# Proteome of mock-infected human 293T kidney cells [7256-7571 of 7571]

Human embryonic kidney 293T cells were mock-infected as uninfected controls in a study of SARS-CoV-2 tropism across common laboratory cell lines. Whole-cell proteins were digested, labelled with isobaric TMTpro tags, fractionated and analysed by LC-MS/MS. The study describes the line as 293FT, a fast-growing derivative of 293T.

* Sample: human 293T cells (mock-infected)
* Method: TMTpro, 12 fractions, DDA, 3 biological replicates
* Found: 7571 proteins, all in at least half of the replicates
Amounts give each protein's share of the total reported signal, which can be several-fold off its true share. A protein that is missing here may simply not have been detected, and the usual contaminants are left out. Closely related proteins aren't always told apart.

* ZNF616 | 0.58 ppm
* PGAP6 | 0.58 ppm
* FKTN | 0.58 ppm
* CCR6 | 0.58 ppm
* PNPLA3 | 0.58 ppm
* TTC14 | 0.58 ppm
* TBC1D25 | 0.57 ppm
* SERPINB8 | 0.57 ppm
* PCNX3 | 0.57 ppm
* PPP1R37 | 0.57 ppm
* ZNFX1 | 0.57 ppm
* ELMO1 | 0.57 ppm
* PRKG1 | 0.57 ppm
* HPS3 | 0.56 ppm
* MYO1A | 0.56 ppm
* E2F4 | 0.56 ppm
* PTPRS | 0.56 ppm
* WWP1 | 0.56 ppm
* ZNF14 | 0.56 ppm
* HIVEP1 | 0.55 ppm
* SLC35B3 | 0.55 ppm
* MBNL3 | 0.55 ppm
* ITGA3 | 0.55 ppm
* ZBTB7A | 0.55 ppm
* ABHD13 | 0.55 ppm
* ZNF195 | 0.55 ppm
* GNPDA2 | 0.54 ppm
* AP3M2 | 0.54 ppm
* PIK3AP1 | 0.54 ppm
* MYO1F | 0.54 ppm
* EIF1B | 0.54 ppm
* TRIM13 | 0.53 ppm
* ZNF691 | 0.53 ppm
* NADK | 0.53 ppm
* ICAM2 | 0.53 ppm
* RAPGEF1 | 0.53 ppm
* MZT2B | 0.53 ppm
* EVI5L | 0.53 ppm
* KLHDC10 | 0.52 ppm
* IFT52 | 0.52 ppm
* CCNL1 | 0.52 ppm
* SIAE | 0.52 ppm
* SHQ1 | 0.52 ppm
* ZNF133 | 0.52 ppm
* AP4M1 | 0.52 ppm
* MTCL2 | 0.51 ppm
* NINJ1 | 0.51 ppm
* FAM221A | 0.51 ppm
* ZNF623 | 0.5 ppm
* POP5 | 0.5 ppm
* OTUD3 | 0.5 ppm
* GPN2 | 0.5 ppm
* STK40 | 0.5 ppm
* ESPN | 0.49 ppm
* HERPUD2 | 0.49 ppm
* CHD5 | 0.49 ppm
* MAST2 | 0.49 ppm
* ZFP37 | 0.49 ppm
* SYNPO | 0.49 ppm
* SMAD1 | 0.49 ppm
* BCL11A | 0.49 ppm
* FBXO42 | 0.49 ppm
* INO80D | 0.48 ppm
* LRIG1 | 0.48 ppm
* CRADD | 0.48 ppm
* PRMT6 | 0.48 ppm
* PLEKHO2 | 0.48 ppm
* KLF12 | 0.47 ppm
* BDH1 | 0.47 ppm
* KLHL25 | 0.47 ppm
* TBC1D22A | 0.47 ppm
* AGAP1 | 0.47 ppm
* SLC36A1 | 0.47 ppm
* PRDM16 | 0.47 ppm
* PTPRG | 0.46 ppm
* SSH3 | 0.46 ppm
* ZNF362 | 0.46 ppm
* ABCA2 | 0.46 ppm
* PCBP4 | 0.46 ppm
* PHF20 | 0.46 ppm
* OSBPL10 | 0.46 ppm
* IFNGR1 | 0.46 ppm
* IFRD1 | 0.45 ppm
* CSGALNACT2 | 0.45 ppm
* STK35 | 0.45 ppm
* RERE | 0.45 ppm
* CSNK1G2 | 0.45 ppm
* POTEI | 0.45 ppm
* SLC44A2 | 0.45 ppm
* PRKCH | 0.45 ppm
* SPATA20 | 0.45 ppm
* TMOD2 | 0.44 ppm
* TOP1MT | 0.44 ppm
* NBEA | 0.44 ppm
* GDA | 0.44 ppm
* A1BG | 0.44 ppm
* PCDHGB1 | 0.43 ppm
* PSTPIP2 | 0.43 ppm
* KLC3 | 0.43 ppm
* COL26A1 | 0.43 ppm
* HSD11B2 | 0.43 ppm
* PLEKHG2 | 0.43 ppm
* NBEAL2 | 0.43 ppm
* CCDC77 | 0.42 ppm
* HRAS | 0.42 ppm
* VWA1 | 0.42 ppm
* ID1 | 0.41 ppm
* MTCL1 | 0.41 ppm
* ZNF324B | 0.41 ppm
* SYDE1 | 0.41 ppm
* RPS6KA4 | 0.41 ppm
* RRAGD | 0.4 ppm
* ZNF561 | 0.4 ppm
* AUH | 0.4 ppm
* P3H2 | 0.4 ppm
* MNX1 | 0.39 ppm
* STAM2 | 0.39 ppm
* RNFT1 | 0.39 ppm
* H3-4 | 0.39 ppm
* EGFL7 | 0.39 ppm
* DENND1B | 0.39 ppm
* GALNT13 | 0.38 ppm
* MDGA2 | 0.38 ppm
* SMURF1 | 0.38 ppm
* POTEJ | 0.38 ppm
* TIAM1 | 0.37 ppm
* TMEM102 | 0.37 ppm
* BOD1 | 0.37 ppm
* MINDY2 | 0.36 ppm
* USP32 | 0.36 ppm
* UVSSA | 0.36 ppm
* YJU2B | 0.36 ppm
* ZNF184 | 0.34 ppm
* DPH6 | 0.34 ppm
* HPCAL4 | 0.34 ppm
* NAA11 | 0.33 ppm
* CCNT2 | 0.33 ppm
* ATXN7 | 0.33 ppm
* HYI | 0.33 ppm
* PPP3R1 | 0.33 ppm
* UNC93B1 | 0.33 ppm
* RLIM | 0.32 ppm
* SMARCA2 | 0.32 ppm
* LCMT1 | 0.32 ppm
* STAT6 | 0.32 ppm
* HOXC9 | 0.32 ppm
* PLA2G7 | 0.31 ppm
* CPTP | 0.31 ppm
* RADIL | 0.31 ppm
* SAC3D1 | 0.31 ppm
* SMYD4 | 0.31 ppm
* ZNF219 | 0.31 ppm
* PHYHIPL | 0.31 ppm
* MPLKIP | 0.31 ppm
* DLX2 | 0.3 ppm
* PRR3 | 0.3 ppm
* TMEM132A | 0.3 ppm
* ZNF696 | 0.3 ppm
* ASH1L | 0.3 ppm
* RAB15 | 0.3 ppm
* SLC30A6 | 0.3 ppm
* PCDHGB5 | 0.3 ppm
* PCDHB2 | 0.3 ppm
* NDFIP2 | 0.3 ppm
* NOL4L | 0.29 ppm
* NPRL3 | 0.29 ppm
* COBL | 0.29 ppm
* B4GALT5 | 0.29 ppm
* KLHDC8B | 0.29 ppm
* RAB3C | 0.29 ppm
* RGPD1 | 0.29 ppm
* BICD1 | 0.28 ppm
* BNIP3 | 0.28 ppm
* SLC26A1 | 0.28 ppm
* OSCP1 | 0.28 ppm
* GALNT5 | 0.27 ppm
* MID2 | 0.27 ppm
* RAB27B | 0.27 ppm
* BTRC | 0.27 ppm
* FAM135A | 0.27 ppm
* HELB | 0.27 ppm
* DPYD | 0.27 ppm
* CDS1 | 0.27 ppm
* MYO10 | 0.27 ppm
* FBXW5 | 0.27 ppm
* CASP10 | 0.27 ppm
* SLC2A4 | 0.27 ppm
* MKRN3 | 0.26 ppm
* FUOM | 0.26 ppm
* BAHCC1 | 0.26 ppm
* SP110 | 0.26 ppm
* NXT2 | 0.26 ppm
* PIAS2 | 0.25 ppm
* KLHL5 | 0.25 ppm
* ONECUT2 | 0.25 ppm
* UBE2E3 | 0.25 ppm
* LRRC49 | 0.25 ppm
* TECPR1 | 0.25 ppm
* ZNF813 | 0.25 ppm
* ABHD5 | 0.24 ppm
* ERC2 | 0.24 ppm
* SNTA1 | 0.24 ppm
* ARHGEF17 | 0.24 ppm
* ACTL6B | 0.24 ppm
* HPDL | 0.24 ppm
* DPF1 | 0.24 ppm
* PIP5K1C | 0.24 ppm
* PABPC3 | 0.23 ppm
* DTX2 | 0.23 ppm
* AP5M1 | 0.23 ppm
* MAP3K10 | 0.23 ppm
* CTNNA3 | 0.23 ppm
* ITFG2 | 0.23 ppm
* PLEKHH3 | 0.23 ppm
* GABARAPL1 | 0.23 ppm
* UBL3 | 0.22 ppm
* TMCO6 | 0.22 ppm
* SSH2 | 0.22 ppm
* SPICE1 | 0.22 ppm
* TENM2 | 0.22 ppm
* ZNF618 | 0.22 ppm
* CNOT6L | 0.22 ppm
* SOX4 | 0.21 ppm
* MIEF2 | 0.21 ppm
* CILK1 | 0.21 ppm
* RIGI | 0.21 ppm
* PPP1R12B | 0.21 ppm
* KLF3 | 0.2 ppm
* STOML1 | 0.2 ppm
* AP1S2 | 0.2 ppm
* BLOC1S5 | 0.19 ppm
* PAQR9 | 0.19 ppm
* SIRT7 | 0.19 ppm
* SHANK2 | 0.19 ppm
* ERRFI1 | 0.19 ppm
* SLC2A8 | 0.19 ppm
* ITPKB | 0.19 ppm
* ABTB2 | 0.19 ppm
* CCDC174 | 0.19 ppm
* LMF1 | 0.19 ppm
* CYRIA | 0.18 ppm
* TIGD2 | 0.18 ppm
* KLHL13 | 0.18 ppm
* PROSER3 | 0.18 ppm
* ZKSCAN7 | 0.17 ppm
* ZFX | 0.17 ppm
* ZNF334 | 0.17 ppm
* CEP162 | 0.17 ppm
* BHLHA15 | 0.17 ppm
* KCTD2 | 0.17 ppm
* SLC4A10 | 0.16 ppm
* ABCB4 | 0.16 ppm
* NCBP2AS2 | 0.16 ppm
* WIPF3 | 0.16 ppm
* POTEF | 0.15 ppm
* NACC2 | 0.15 ppm
* SLCO1B3 | 0.15 ppm
* USP46 | 0.15 ppm
* KMT5C | 0.15 ppm
* FANCG | 0.15 ppm
* ADGRV1 | 0.15 ppm
* CDH9 | 0.14 ppm
* SRGAP1 | 0.14 ppm
* ZNF544 | 0.14 ppm
* PTPRD | 0.14 ppm
* GPRC5A | 0.14 ppm
* AFF3 | 0.14 ppm
* SCGB2A1 | 0.13 ppm
* ZNF761 | 0.13 ppm
* LARP1B | 0.13 ppm
* ANXA9 | 0.13 ppm
* PCDHB8 | 0.12 ppm
* CPEB1 | 0.12 ppm
* HLA-E | 0.12 ppm
* ARID4A | 0.12 ppm
* BRWD3 | 0.11 ppm
* CNOT6 | 0.11 ppm
* ZNF141 | 0.11 ppm
* CAMKK1 | 0.11 ppm
* TMEM260 | 0.11 ppm
* CBLB | 0.11 ppm
* PIGL | 0.1 ppm
* CDK19 | 0.1 ppm
* GARRE1 | 0.1 ppm
* POTEKP | 0.1 ppm
* SYK | 0.1 ppm
* CDK14 | 0.1 ppm
* GSPT2 | 0.097 ppm
* AGO3 | 0.095 ppm
* ZNF431 | 0.094 ppm
* HNF1B | 0.087 ppm
* DUSP6 | 0.08 ppm
* ARL6 | 0.077 ppm
* SIX5 | 0.077 ppm
* PARP4 | 0.076 ppm
* CYTH2 | 0.073 ppm
* NPEPL1 | 0.064 ppm
* SLC38A6 | 0.062 ppm
* MZT2A | 0.05 ppm
* ZNF532 | 0.049 ppm
* SLC4A8 | 0.047 ppm
* PNPLA7 | 0.047 ppm
* CFB | 0.046 ppm
* MAPT | 0.046 ppm
* ESRP1 | 0.043 ppm
* CAMK2B | 0.042 ppm
* PCDHB13 | 0.041 ppm
* KLHL9 | 0.04 ppm
* MYADM | 0.039 ppm
* ACAP3 | 0.038 ppm
* STRIP2 | 0.037 ppm
* ARMC5 | 0.036 ppm
* H1-6 | 0.036 ppm
* TUBG2 | 0.035 ppm
* MYO9A | 0.035 ppm
* ZNF234 | 0.017 ppm, found in 2 of 3